Drosophila melanogaster MetRS Methionine--tRNA ligase, cytoplasmic [A1ZBE9]

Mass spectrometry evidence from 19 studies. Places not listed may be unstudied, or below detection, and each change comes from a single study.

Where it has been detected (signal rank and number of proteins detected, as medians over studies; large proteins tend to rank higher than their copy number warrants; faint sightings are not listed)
S2R+ cells — no. 81 of 4200 (1 study)
testis — no. 310 of 5700 (1 study)
embryo — no. 210 of 1600 (1 study)
trachea — no. 250 of 700 (1 study)
S2 cells (Drosophila melanogaster with Cricket paralysis virus) — no. 350 of 1400 (1 study)
S2 cells — no. 350 of 1400 (1 study)
prepupa — no. 820 of 6900 (1 study)
flight muscle — no. 550 of 2200 (1 study)
midgut — no. 600 of 1400 (1 study)
larva — no. 1200 of 5100 (2 studies, 1100 to 1200)
head — no. 1400 of 5300 (3 studies, 1200 to 2100)

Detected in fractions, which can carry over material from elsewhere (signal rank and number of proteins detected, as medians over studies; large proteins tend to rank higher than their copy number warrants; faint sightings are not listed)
S2 cells, lipid droplets — no. 180 of 4100 (1 study)
L2-4 cells, soluble nuclear extract — no. 410 of 3800 (1 study)
L2-4 cells, chromatin — no. 520 of 3400 (1 study)
L2-4 cells, cytoplasm — no. 560 of 3300 (1 study)
L2-4 cells, membranes — no. 660 of 3900 (1 study)

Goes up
P. entomophila infection (6 h) vs uninfected, in dissected guts of adult male Drosophila melanogaster: 1.6-fold (n=5)
P. entomophila infection (16 h) vs uninfected, in dissected guts of adult male Drosophila melanogaster: 1.9-fold (n=5)
P. entomophila infection (16 h) vs uninfected, in dissected guts of adult female Drosophila melanogaster: 3.3-fold (n=5)
salm knockdown vs wild type, in indirect flight muscles of adult Drosophila melanogaster: 1.6-fold (n=2)

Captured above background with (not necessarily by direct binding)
cytosolic V5-TurboID vs lacZ without TurboID, in NeutrAvidin pull-downs of biotinylated proteins from fat body of Drosophila melanogaster larvae 0 h after wing imaginal disc ablation: 5.3-fold (n=3)
cytosolic V5-TurboID vs lacZ without TurboID, in NeutrAvidin pull-downs of biotinylated proteins from fat body of non-ablated Drosophila melanogaster larvae, sampled at the 0 h time point: 9.6-fold (n=3)
formaldehyde crosslinked vs non-crosslinked, in oligo-dT polyA+ RNA pull-downs from Drosophila S2 cells: 10-fold (n=3)
double-stranded ISD vs single-stranded ISD DNA, in nucleic acid affinity pull-downs from lysates of Drosophila melanogaster S2 cells: 4.5-fold (n=3)
Cmb:GFP with GFP nanobody-TurboID vs flies without Cmb:GFP, in streptavidin pull-downs from testes lysates of Drosophila expressing GFP nanobody-TurboID: 2.6-fold (n=3)

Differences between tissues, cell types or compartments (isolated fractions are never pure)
jump muscle vs flight muscle, in Drosophila melanogaster: 1.3-fold higher (n=2)